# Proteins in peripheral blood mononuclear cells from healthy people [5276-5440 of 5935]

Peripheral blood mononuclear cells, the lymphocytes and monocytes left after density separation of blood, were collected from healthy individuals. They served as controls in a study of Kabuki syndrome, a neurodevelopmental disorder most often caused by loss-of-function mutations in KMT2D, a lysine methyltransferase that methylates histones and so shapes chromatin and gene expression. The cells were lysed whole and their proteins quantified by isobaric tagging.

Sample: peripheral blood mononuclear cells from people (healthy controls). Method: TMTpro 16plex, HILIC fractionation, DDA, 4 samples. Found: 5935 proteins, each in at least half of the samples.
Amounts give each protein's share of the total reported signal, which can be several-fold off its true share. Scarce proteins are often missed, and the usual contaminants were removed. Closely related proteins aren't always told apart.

| rank | gene | accession | protein name | amount (ppm) |
| --- | --- | --- | --- | --- |
| 5276 | COA7 | Q96BR5 | Cytochrome c oxidase assembly factor 7 | 9.4 |
| 5277 | MCRIP1 | C9JLW8 | Mapk-regulated corepressor-interacting protein 1 | 9.4 |
| 5278 | NME7 | Q9Y5B8 | Nucleoside diphosphate kinase homolog 7 | 9.3 |
| 5279 | STK32C | Q86UX6 | Serine/threonine-protein kinase 32C | 9.3 |
| 5280 | UTP23 | Q9BRU9 | rRNA-processing protein UTP23 homolog | 9.3 |
| 5281 | LRRC7 | Q96NW7 | Leucine-rich repeat-containing protein 7 | 9.3 |
| 5282 | FAM111A | Q96PZ2 | Serine protease FAM111A | 9.3 |
| 5283 | DDHD2 | O94830 | Triacylglycerol hydrolase DDHD2 | 9.3 |
| 5284 | REEP3 | Q6NUK4 | Receptor expression-enhancing protein 3 | 9.3 |
| 5285 | USF1 | P22415 | Upstream stimulatory factor 1 | 9.3 |
| 5286 | MRPS2 | Q9Y399 | Small ribosomal subunit protein uS2m | 9.3 |
| 5287 | WIPI1 | Q5MNZ9 | WD repeat domain phosphoinositide-interacting protein 1 | 9.3 |
| 5288 | MED18 | Q9BUE0 | Mediator of RNA polymerase II transcription subunit 18 | 9.2 |
| 5289 | LRWD1 | Q9UFC0 | Leucine-rich repeat and WD repeat-containing protein 1 | 9.2 |
| 5290 | SLC2A6 | Q9UGQ3 | Solute carrier family 2, facilitated glucose transporter member 6 | 9.2 |
| 5291 | KIF15 | Q9NS87 | Kinesin-like protein KIF15 | 9.2 |
| 5292 | MAP3K8 | P41279 | Mitogen-activated protein kinase kinase kinase 8 | 9.1 |
| 5293 | THAP12 | O43422 | 52 kDa repressor of the inhibitor of the protein kinase | 9.1 |
| 5294 | MRPL1 | Q9BYD6 | Large ribosomal subunit protein uL1m | 9.1 |
| 5295 | CSTF2T | Q9H0L4 | Cleavage stimulation factor subunit 2 tau variant | 9.1 |
| 5296 | RAD54L2 | Q9Y4B4 | Helicase ARIP4 | 9.1 |
| 5297 | MFSD6 | Q6ZSS7 | Major facilitator superfamily domain-containing protein 6 | 9.1 |
| 5298 | EGF | P01133 | Pro-epidermal growth factor | 9.1 |
| 5299 | MOB3C | Q70IA8 | MOB kinase activator 3C | 9.1 |
| 5300 | NFAM1 | Q8NET5 | NFAT activation molecule 1 | 9.1 |
| 5301 | PLEKHM2 | Q8IWE5 | Pleckstrin homology domain-containing family M member 2 | 9.1 |
| 5302 | ANKZF1 | Q9H8Y5 | tRNA endonuclease ANKZF1 | 9.1 |
| 5303 | CPD | O75976 | Carboxypeptidase D | 9 |
| 5304 | RAB33A | Q14088 | Ras-related protein Rab-33A | 9 |
| 5305 | SLC30A5 | Q8TAD4 | Proton-coupled zinc antiporter SLC30A5 | 9 |
| 5306 | MOV10 | Q9HCE1 | Helicase MOV-10 | 9 |
| 5307 | SLC41A3 | Q96GZ6 | Solute carrier family 41 member 3 | 9 |
| 5308 | DDA1 | Q9BW61 | DET1- and DDB1-associated protein 1 | 9 |
| 5309 | ZFP36L2 | P47974 | mRNA decay activator protein ZFP36L2 | 9 |
| 5310 | MATK | P42679 | Megakaryocyte-associated tyrosine-protein kinase | 8.9 |
| 5311 | NAA30 | Q147X3 | N-alpha-acetyltransferase 30 | 8.9 |
| 5312 | ATPAF1 | Q5TC12 | ATP synthase mitochondrial F1 complex assembly factor 1 | 8.9 |
| 5313 | DVL2 | O14641 | Segment polarity protein dishevelled homolog DVL-2 | 8.9 |
| 5314 | RAC1/RAC3 | P63000 | Ras-related C3 botulinum toxin substrate 1 | 8.9 |
| 5315 | TRIM24 | O15164 | Transcription intermediary factor 1-alpha | 8.9 |
| 5316 | NTMT1 | Q9BV86 | N-terminal Xaa-Pro-Lys N-methyltransferase 1 | 8.9 |
| 5317 | EEF2K | O00418 | Eukaryotic elongation factor 2 kinase | 8.9 |
| 5318 | ZNF428 | Q96B54 | Zinc finger protein 428 | 8.9 |
| 5319 | PASK | Q96RG2 | PAS domain-containing serine/threonine-protein kinase | 8.8 |
| 5320 | GABPB2 | Q8TAK5 | GA-binding protein subunit beta-2 | 8.8 |
| 5321 | F2 | P00734 | Prothrombin | 8.8 |
| 5322 | MGST1 | P10620 | Microsomal glutathione S-transferase 1 | 8.8 |
| 5323 | RIMOC1 | A6NDU8 | RAB7A-interacting MON1-CCZ1 complex subunit 1 | 8.8 |
| 5324 | C2CD2L | O14523 | Phospholipid transfer protein C2CD2L | 8.8 |
| 5325 | CHCHD6 | Q9BRQ6 | MICOS complex subunit MIC25 | 8.8 |
| 5326 | GMEB2 | Q9UKD1 | Glucocorticoid modulatory element-binding protein 2 | 8.8 |
| 5327 | INPP4B | O15327 | Inositol polyphosphate 4-phosphatase type II | 8.7 |
| 5328 | CD109 | Q6YHK3 | CD109 antigen | 8.7 |
| 5329 | SDHAF3 | Q9NRP4 | Succinate dehydrogenase assembly factor 3, mitochondrial | 8.7 |
| 5330 | MYO6 | A0A590UK71 | Unconventional myosin-VI | 8.7 |
| 5331 | PC | P11498 | Pyruvate carboxylase, mitochondrial | 8.7 |
| 5332 | ZDHHC13/ZDHHC17 | Q8IUH4 | Palmitoyltransferase ZDHHC13 | 8.7 |
| 5333 | MTMR9 | Q96QG7 | Myotubularin-related protein 9 | 8.7 |
| 5334 | KDM4B | O94953 | Lysine-specific demethylase 4B | 8.7 |
| 5335 | ISOC2 | Q96AB3 | Isochorismatase domain-containing protein 2 | 8.7 |
| 5336 | CORO2A | Q92828 | Coronin-2A | 8.7 |
| 5337 | OSBPL5 | Q9H0X9 | Oxysterol-binding protein-related protein 5 | 8.6 |
| 5338 | L3MBTL3 | Q96JM7 | Lethal(3)malignant brain tumor-like protein 3 | 8.6 |
| 5339 | ANKRD17 | O75179 | Ankyrin repeat domain-containing protein 17 | 8.6 |
| 5340 | ROGDI | Q9GZN7 | Protein rogdi homolog | 8.6 |
| 5341 | GSTA5/GSTA3/GSTA2/… | Q7RTV2 | Glutathione S-transferase A5 | 8.6 |
| 5342 | CCSAP | Q6IQ19 | Centriole, cilia and spindle-associated protein | 8.6 |
| 5343 | TMEM168 | Q9H0V1 | Transmembrane protein 168 | 8.6 |
| 5344 | LMBRD2 | Q68DH5 | G-protein coupled receptor-associated protein LMBRD2 | 8.6 |
| 5345 | CDKN2C | P42773 | Cyclin-dependent kinase 4 inhibitor C | 8.6 |
| 5346 | WDR87 | Q6ZQQ6 | WD repeat-containing protein 87 | 8.5 |
| 5347 | WRAP53 | Q9BUR4 | Telomerase Cajal body protein 1 | 8.5 |
| 5348 | TINF2 | Q9BSI4 | TERF1-interacting nuclear factor 2 | 8.5 |
| 5349 | KXD1 | Q9BQD3 | KxDL motif-containing protein 1 | 8.5 |
| 5350 | NTHL1 | P78549 | Endonuclease III-like protein 1 | 8.5 |
| 5351 | FARS2 | O95363 | Phenylalanine--tRNA ligase, mitochondrial | 8.5 |
| 5352 | SLC7A6OS | Q96CW6 | Probable RNA polymerase II nuclear localization protein SLC7A6OS | 8.5 |
| 5353 | KCTD18 | Q6PI47 | BTB/POZ domain-containing protein KCTD18 | 8.5 |
| 5354 | SLC25A30 | Q5SVS4 | Kidney mitochondrial carrier protein 1 | 8.5 |
| 5355 | RRP36 | Q96EU6 | Ribosomal RNA processing protein 36 homolog | 8.5 |
| 5356 | NECAP1 | Q8NC96 | Adaptin ear-binding coat-associated protein 1 | 8.5 |
| 5357 | ARHGEF10L | Q9HCE6 | Rho guanine nucleotide exchange factor 10-like protein | 8.5 |
| 5358 | BAZ2A | Q9UIF9 | Bromodomain adjacent to zinc finger domain protein 2A | 8.5 |
| 5359 | HIDE1 | A8MVS5 | Protein HIDE1 | 8.5 |
| 5360 | CD72 | P21854 | B-cell differentiation antigen CD72 | 8.4 |
| 5361 | TRAF1 | Q13077 | TNF receptor-associated factor 1 | 8.4 |
| 5362 | PLEKHG3 | A1L390 | Pleckstrin homology domain-containing family G member 3 | 8.4 |
| 5363 | FCHSD2 | O94868 | F-BAR and double SH3 domains protein 2 | 8.4 |
| 5364 | WASHC2A | Q641Q2 | WASH complex subunit 2A | 8.4 |
| 5365 | EI24 | O14681 | Etoposide-induced protein 2.4 homolog | 8.4 |
| 5366 | SHPK | Q9UHJ6 | Sedoheptulokinase | 8.4 |
| 5367 | RNASEH1 | O60930 | Ribonuclease H1 | 8.4 |
| 5368 | SERPIND1 | P05546 | Heparin cofactor 2 | 8.4 |
| 5369 | SAR1B | Q9Y6B6 | Small COPII coat GTPase SAR1B | 8.3 |
| 5370 | HSCB | Q8IWL3 | Iron-sulfur cluster co-chaperone protein HscB | 8.3 |
| 5371 | MAP4K5 | Q9Y4K4 | Mitogen-activated protein kinase kinase kinase kinase 5 | 8.3 |
| 5372 | RMND5A | Q9H871 | E3 ubiquitin-protein transferase RMND5A | 8.3 |
| 5373 | RMDN2 | Q96LZ7 | Regulator of microtubule dynamics protein 2 | 8.3 |
| 5374 | HAUS7 | Q99871 | HAUS augmin-like complex subunit 7 | 8.2 |
| 5375 | ZNG1B | Q8IUF1 | Zinc-regulated GTPase metalloprotein activator 1B | 8.2 |
| 5376 | GTPBP10 | A4D1E9 | GTP-binding protein 10 | 8.2 |
| 5377 | APCS | P02743 | Serum amyloid P-component | 8.2 |
| 5378 | RAPGEF5 | E9PGY3 | Rap guanine nucleotide exchange factor 5 | 8.2 |
| 5379 | NUP43 | Q8NFH3 | Nucleoporin Nup43 | 8.2 |
| 5380 | DIS3L | Q8TF46 | DIS3-like exonuclease 1 | 8.1 |
| 5381 | TRIM41 | Q8WV44 | E3 ubiquitin-protein ligase TRIM41 | 8.1 |
| 5382 | SLC25A15 | Q9Y619 | Mitochondrial ornithine transporter 1 | 8.1 |
| 5383 | FBXL8 | Q96CD0 | F-box/LRR-repeat protein 8 | 8.1 |
| 5384 | POLR1F | Q3B726 | DNA-directed RNA polymerase I subunit RPA43 | 8.1 |
| 5385 | DGKG | P49619 | Diacylglycerol kinase gamma | 8.1 |
| 5386 | TRAPPC6A | O75865 | Trafficking protein particle complex subunit 6A | 8 |
| 5387 | HIRA | P54198 | Protein HIRA | 8 |
| 5388 | TRNAU1AP | Q9NX07 | tRNA selenocysteine 1-associated protein 1 | 8 |
| 5389 | TBCK | Q8TEA7 | TBC domain-containing protein kinase-like protein | 8 |
| 5390 | QSOX2 | Q6ZRP7 | Sulfhydryl oxidase 2 | 8 |
| 5391 | SPTY2D1 | Q68D10 | Protein SPT2 homolog | 8 |
| 5392 | OTC | P00480 | Ornithine transcarbamylase, mitochondrial | 8 |
| 5393 | IGHMBP2 | P38935 | DNA-binding protein SMUBP-2 | 8 |
| 5394 | CFB | P00751 | Complement factor B | 8 |
| 5395 | RWDD4 | Q6NW29 | RWD domain-containing protein 4 | 8 |
| 5396 | PAFAH2 | Q99487 | Platelet-activating factor acetylhydrolase 2, cytoplasmic | 8 |
| 5397 | SIN3B | O75182 | Paired amphipathic helix protein Sin3b | 8 |
| 5398 | SRFBP1 | Q8NEF9 | Serum response factor-binding protein 1 | 7.9 |
| 5399 | CBX4 | O00257 | E3 SUMO-protein ligase CBX4 | 7.9 |
| 5400 | FCGR3A/FCGR3B | P08637 | Low affinity immunoglobulin gamma Fc region receptor III-A | 7.9 |
| 5401 | SGF29 | Q96ES7 | SAGA-associated factor 29 | 7.9 |
| 5402 | TRMT11 | Q7Z4G4 | tRNA (guanine(10)-N(2))-methyltransferase TRMT11 | 7.9 |
| 5403 | CLK1 | P49759 | Dual specificity protein kinase CLK1 | 7.9 |
| 5404 | DDX49 | Q9Y6V7 | Probable ATP-dependent RNA helicase DDX49 | 7.9 |
| 5405 | PSMG3 | Q9BT73 | Proteasome assembly chaperone 3 | 7.9 |
| 5406 | B3GALT6 | Q96L58 | Beta-1,3-galactosyltransferase 6 | 7.9 |
| 5407 | CETN3 | O15182 | Centrin-3 | 7.9 |
| 5408 | SLC30A6 | Q6NXT4 | Zinc transporter 6 | 7.9 |
| 5409 | HACL1 | Q9UJ83 | 2-hydroxyacyl-CoA lyase 1 | 7.9 |
| 5410 | RNF167 | Q9H6Y7 | E3 ubiquitin-protein ligase RNF167 | 7.9 |
| 5411 | CCDC117 | Q8IWD4 | Coiled-coil domain-containing protein 117 | 7.9 |
| 5412 | PPFIBP2 | Q8ND30 | Liprin-beta-2 | 7.9 |
| 5413 | GPX7 | Q96SL4 | Glutathione peroxidase 7 | 7.9 |
| 5414 | DCAF5 | Q96JK2 | DDB1- and CUL4-associated factor 5 | 7.8 |
| 5415 | RING1 | Q06587 | E3 ubiquitin-protein ligase RING1 | 7.8 |
| 5416 | CWF19L2 | Q2TBE0 | CWF19-like protein 2 | 7.8 |
| 5417 | MED25 | Q71SY5 | Mediator of RNA polymerase II transcription subunit 25 | 7.8 |
| 5418 | SAT2 | Q96F10 | Thialysine N-epsilon-acetyltransferase | 7.8 |
| 5419 | SLC1A5 | Q15758 | Neutral amino acid transporter B(0) | 7.8 |
| 5420 | STEAP3 | Q658P3 | Metalloreductase STEAP3 | 7.8 |
| 5421 | GLCE | O94923 | D-glucuronyl C5-epimerase | 7.7 |
| 5422 | HDAC10 | Q969S8 | Polyamine deacetylase HDAC10 | 7.7 |
| 5423 | MCL1 | Q07820 | Induced myeloid leukemia cell differentiation protein Mcl-1 | 7.7 |
| 5424 | ZFC3H1 | O60293 | Zinc finger C3H1 domain-containing protein | 7.7 |
| 5425 | REPIN1 | Q9BWE0 | DNA-binding protein REPIN1 | 7.7 |
| 5426 | CIC | Q96RK0 | Protein capicua homolog | 7.7 |
| 5427 | IFNGR1 | P15260 | Interferon gamma receptor 1 | 7.7 |
| 5428 | DHCR24 | Q15392 | Delta(24)-sterol reductase | 7.7 |
| 5429 | RNF14 | Q9UBS8 | E3 ubiquitin-protein ligase RNF14 | 7.7 |
| 5430 | TRIM27 | P14373 | Zinc finger protein RFP | 7.6 |
| 5431 | HSPE1-MOB4 | S4R3N1 | 10 kDa heat shock protein, mitochondrial | 7.6 |
| 5432 | DYRK4 | Q9NR20 | Dual specificity tyrosine-phosphorylation-regulated kinase 4 | 7.6 |
| 5433 | FAM20B | O75063 | Glycosaminoglycan xylosylkinase | 7.6 |
| 5434 | KPNA2 | P52292 | Importin subunit alpha-1 | 7.6 |
| 5435 | RAB30 | Q15771 | Ras-related protein Rab-30 | 7.6 |
| 5436 | NSMAF | Q92636 | Protein FAN | 7.6 |
| 5437 | TCEAL4 | Q96EI5 | Transcription elongation factor A protein-like 4 | 7.6 |
| 5438 | RNPC3 | Q96LT9 | RNA-binding region-containing protein 3 | 7.6 |
| 5439 | GNPTAB | Q3T906 | N-acetylglucosamine-1-phosphotransferase subunits alpha/beta | 7.6 |
| 5440 | SOS2 | Q07890 | Son of sevenless homolog 2 | 7.5 |